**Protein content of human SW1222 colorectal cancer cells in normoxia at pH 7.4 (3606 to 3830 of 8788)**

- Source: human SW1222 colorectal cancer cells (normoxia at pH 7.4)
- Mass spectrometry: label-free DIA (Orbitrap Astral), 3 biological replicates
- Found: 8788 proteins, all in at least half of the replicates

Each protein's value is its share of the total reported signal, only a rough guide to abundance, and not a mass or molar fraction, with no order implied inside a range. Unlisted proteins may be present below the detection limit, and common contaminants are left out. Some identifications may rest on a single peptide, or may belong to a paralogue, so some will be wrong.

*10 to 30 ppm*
gene,protein_name
AAMDC,Mth938 domain-containing protein
AAR2,Protein AAR2 homolog
ABHD5,1-acylglycerol-3-phosphate O-acyltransferase ABHD5
ACSF2,"Medium-chain acyl-CoA ligase ACSF2, mitochondrial"
ALG13,UDP-N-acetylglucosamine transferase subunit ALG13
AMFR,E3 ubiquitin-protein ligase AMFR
ANAPC1,Anaphase-promoting complex subunit 1
ANKLE2,Ankyrin repeat and LEM domain-containing protein 2
ASCC1,Activating signal cointegrator 1 complex subunit 1
ASCC3,Activating signal cointegrator 1 complex subunit 3
ATE1,Arginyl-tRNA--protein transferase 1
ATPAF1,ATP synthase mitochondrial F1 complex assembly factor 1
BCL2L1,Bcl-2-like protein 1
BCLAF3,BCLAF1 and THRAP3 family member 3
BCS1L,Mitochondrial chaperone BCS1
BMP4,Bone morphogenetic protein 4
BRAP,BRCA1-associated protein
BRD7,Bromodomain-containing protein 7
BUD13,BUD13 homolog
C1orf198,Uncharacterized protein C1orf198
C7orf25,UPF0415 protein C7orf25
CBLL1,E3 ubiquitin-protein ligase Hakai
CCDC59,Thyroid transcription factor 1-associated protein 26
CCDC93,Coiled-coil domain-containing protein 93
CD320,CD320 antigen
CDX2,Homeobox protein CDX-2
CENPF,Centromere protein F
CHMP2A,Charged multivesicular body protein 2a
CHP1,Calcineurin B homologous protein 1
CHUK,Inhibitor of nuclear factor kappa-B kinase subunit alpha
CHURC1,Protein Churchill
CIT,Citron Rho-interacting kinase
CLIP1,CAP-Gly domain-containing linker protein 1
CMSS1,Protein CMSS1
CNOT11,CCR4-NOT transcription complex subunit 11
CNOT4,CCR4-NOT transcription complex subunit 4
CORO1A,Coronin-1A
COX7A2,"Cytochrome c oxidase subunit 7A2, mitochondrial"
CPPED1,Serine/threonine-protein phosphatase CPPED1
CREG1,Protein CREG1
CRTC1,CREB-regulated transcription coactivator 1
CSNK1E,Casein kinase I isoform epsilon
CSPP1,Centrosome and spindle pole-associated protein 1
CSRP2,Cysteine and glycine-rich protein 2
CTU1,Cytoplasmic tRNA 2-thiolation protein 1
CWC15,Spliceosome-associated protein CWC15 homolog
DCTD,Deoxycytidylate deaminase
DESI1,Desumoylating isopeptidase 1
DGKA,Diacylglycerol kinase alpha
DHRS1,Dehydrogenase/reductase SDR family member 1
DHRS11,Dehydrogenase/reductase SDR family member 11
DHRSX,Polyprenol dehydrogenase
DHX38,Pre-mRNA-splicing factor ATP-dependent RNA helicase PRP16
DHX57,Putative ATP-dependent RNA helicase DHX57
DIAPH2,Protein diaphanous homolog 2
DNAJC10,DnaJ homolog subfamily C member 10
DSCC1,Sister chromatid cohesion protein DCC1
ECE1,Endothelin-converting enzyme 1
EEFSEC,Selenocysteine-specific elongation factor
EHD1,EH domain-containing protein 1
ELF1,ETS-related transcription factor Elf-1
EPB41L4B,Band 4.1-like protein 4B
EPS15L1,Epidermal growth factor receptor substrate 15-like 1
ERG28,Ergosterol biosynthetic protein 28 homolog
ERGIC2,Endoplasmic reticulum-Golgi intermediate compartment protein 2
ESS2,Splicing factor ESS-2 homolog
ETNK1,Ethanolamine kinase 1
ETV6,Transcription factor ETV6
EXO1,Exonuclease 1
EXOC7,Exocyst complex component 7
FAF2,FAS-associated factor 2
FAHD1,"Oxaloacetate tautomerase FAHD1, mitochondrial"
FANCD2,Fanconi anemia group D2 protein
FAR1,Fatty acyl-CoA reductase 1
FASTKD5,"FAST kinase domain-containing protein 5, mitochondrial"
FBLN1,Fibulin-1
FCHO2,F-BAR domain only protein 2
FNTA,Protein farnesyltransferase/geranylgeranyltransferase type-1 subunit alpha
FPGS,"Folylpolyglutamate synthase, mitochondrial"
FRMD8,FERM domain-containing protein 8
FXYD3,FXYD domain-containing ion transport regulator 3
GAN,Gigaxonin
GATA6,Transcription factor GATA-6
GBE1,"1,4-alpha-glucan-branching enzyme"
GCA,Grancalcin
GFM2,"Ribosome-releasing factor 2, mitochondrial"
GPS2,G protein pathway suppressor 2
GRB7,Growth factor receptor-bound protein 7
H2BC12L,Histone H2B type F-S
H6PD,GDH/6PGL endoplasmic bifunctional protein
HGD,"Homogentisate 1,2-dioxygenase"
INTS1,Integrator complex subunit 1
IQGAP3,Ras GTPase-activating-like protein IQGAP3
IRAK1,Interleukin-1 receptor-associated kinase 1
IRF2,Interferon regulatory factor 2
IRGQ,Immunity-related GTPase family Q protein
JCHAIN,Immunoglobulin J chain
JOSD1,Josephin-1
KBTBD2,Kelch repeat and BTB domain-containing protein 2
KCMF1,E3 ubiquitin-protein ligase KCMF1
KHDC4,KH homology domain-containing protein 4
KPNA1,Importin subunit alpha-5
L3MBTL3,Lethal(3)malignant brain tumor-like protein 3
LCLAT1,Lysocardiolipin acyltransferase 1
LRATD2,Protein LRATD2
LRRC57,Leucine-rich repeat-containing protein 57
LRSAM1,E3 ubiquitin-protein ligase LRSAM1
MAPRE3,Microtubule-associated protein RP/EB family member 3
MCRIP1,Mapk-regulated corepressor-interacting protein 1
MED4,Mediator of RNA polymerase II transcription subunit 4
MIEF1,Mitochondrial ribosome and complex I assembly factor AltMIEF1
MIS18A,Protein Mis18-alpha
MKLN1,Muskelin
MMUT,"Methylmalonyl-CoA mutase, mitochondrial"
MRM2,"rRNA methyltransferase 2, mitochondrial"
MRM3,"rRNA methyltransferase 3, mitochondrial"
MSH3,DNA mismatch repair protein Msh3
MT1F,Metallothionein-1F
MTM1,Myotubularin
MYLK,"Myosin light chain kinase, smooth muscle"
MYNN,Myoneurin
MYO18A,Unconventional myosin-XVIIIa
MYO3B,Myosin-IIIb
MYO5B,Unconventional myosin-Vb
NAA38,"N-alpha-acetyltransferase 38, NatC auxiliary subunit"
NBEAL2,Neurobeachin-like protein 2
NDUFB7,NADH dehydrogenase [ubiquinone] 1 beta subcomplex subunit 7
NFRKB,Nuclear factor related to kappa-B-binding protein
NIPBL,Nipped-B-like protein
NKAP,NF-kappa-B-activating protein
NPEPL1,Probable aminopeptidase NPEPL1
NR2C2,Nuclear receptor subfamily 2 group C member 2
NRF1,Nuclear respiratory factor 1
NRP2,Neuropilin-2
NUDT1,Oxidized purine nucleoside triphosphate hydrolase
PARP14,Protein mono-ADP-ribosyltransferase PARP14
PCBD2,Pterin-4-alpha-carbinolamine dehydratase 2
PDXP,Chronophin
PHC3,Polyhomeotic-like protein 3
PHF2,Lysine-specific demethylase PHF2
PIK3AP1,Phosphoinositide 3-kinase adapter protein 1
PLEKHF1,Pleckstrin homology domain-containing family F member 1
PMF1,Polyamine-modulated factor 1
PNO1,RNA-binding protein PNO1
POGLUT3,Protein O-glucosyltransferase 3
POGZ,Pogo transposable element with ZNF domain
POLR1B,DNA-directed RNA polymerase I subunit RPA2
POP7,Ribonuclease P protein subunit p20
PPIL2,RING-type E3 ubiquitin-protein ligase PPIL2
PPIP5K2,Inositol hexakisphosphate and diphosphoinositol-pentakisphosphate kinase 2
PPP1R10,Serine/threonine-protein phosphatase 1 regulatory subunit 10
PPP2CA,Serine/threonine-protein phosphatase 2A catalytic subunit alpha isoform
PPP6R1,Serine/threonine-protein phosphatase 6 regulatory subunit 1
PPWD1,Peptidylprolyl isomerase domain and WD repeat-containing protein 1
PRSS23,Serine protease 23
PTPRG,Receptor-type tyrosine-protein phosphatase gamma
QSOX2,Sulfhydryl oxidase 2
RABGAP1,Rab GTPase-activating protein 1
RAD54L2,Helicase ARIP4
RAI14,Ankycorbin
RBM15B,Putative RNA-binding protein 15B
RBM5,RNA-binding protein 5
REEP4,Receptor expression-enhancing protein 4
RFK,Riboflavin kinase
RLIG1,RNA ligase 1
RPP25L,Ribonuclease P protein subunit p25-like protein
RRAS,Ras-related protein R-Ras
SAP30L,Histone deacetylase complex subunit SAP30L
SBNO1,Protein strawberry notch homolog 1
SELENOK,Selenoprotein K
SEMA4B,Semaphorin-4B
SEPTIN10,Septin-10
SFSWAP,"Splicing factor, suppressor of white-apricot homolog"
SH3YL1,SH3 domain-containing YSC84-like protein 1
SHC1,SHC-transforming protein 1
SHROOM3,Protein Shroom3
SIL1,Nucleotide exchange factor SIL1
SKP2,S-phase kinase-associated protein 2
SLC25A15,Mitochondrial ornithine transporter 1
SLC25A4,ADP/ATP translocase 1
SLC30A1,Proton-coupled zinc antiporter SLC30A1
SLCO4A1,Solute carrier organic anion transporter family member 4A1
SMAP2,Stromal membrane-associated protein 2
SMC6,Structural maintenance of chromosomes protein 6
SMYD3,Histone-lysine N-methyltransferase SMYD3
SNAPC4,snRNA-activating protein complex subunit 4
SNRNP48,U11/U12 small nuclear ribonucleoprotein 48 kDa protein
SORBS1,Sorbin and SH3 domain-containing protein 1
SPEN,Msx2-interacting protein
SPTLC2,Serine palmitoyltransferase 2
SRP19,Signal recognition particle 19 kDa protein
SRSF4,Serine/arginine-rich splicing factor 4
STARD7,"StAR-related lipid transfer protein 7, mitochondrial"
TAF9,Transcription initiation factor TFIID subunit 9
TAPBP,Tapasin
TASOR,Protein TASOR
TBCC,Tubulin-specific chaperone C
TERF1,Telomeric repeat-binding factor 1
TMEM167A,Protein kish-A
TMEM230,Transmembrane protein 230
TMEM9,Proton-transporting V-type ATPase complex assembly regulator TMEM9
TOE1,Target of EGR1 protein 1
TRAPPC4,Trafficking protein particle complex subunit 4
TRIM11,E3 ubiquitin-protein ligase TRIM11
TRIM16,Tripartite motif-containing protein 16
TSPYL1,Testis-specific Y-encoded-like protein 1
UACA,Uveal autoantigen with coiled-coil domains and ankyrin repeats
UBE3C,Ubiquitin-protein ligase E3C
UGGT2,UDP-glucose:glycoprotein glucosyltransferase 2
USF1,Upstream stimulatory factor 1
USP13,Ubiquitin carboxyl-terminal hydrolase 13
USP16,Ubiquitin carboxyl-terminal hydrolase 16
USP19,Ubiquitin carboxyl-terminal hydrolase 19
UTP11,Probable U3 small nucleolar RNA-associated protein 11
UTP6,U3 small nucleolar RNA-associated protein 6 homolog
VDR,Vitamin D3 receptor
VPS11,Vacuolar protein sorting-associated protein 11 homolog
WASH2P/WASH3P,WAS protein family homolog 2
WDR73,Integrator complex assembly factor WDR73
XRN1,5'-3' exoribonuclease 1
ZDHHC14,Palmitoyltransferase ZDHHC14
ZMIZ2,Zinc finger MIZ domain-containing protein 2
ZNF629,Zinc finger protein 629
ZNF703,Zinc finger protein 703
ZNF800,Zinc finger protein 800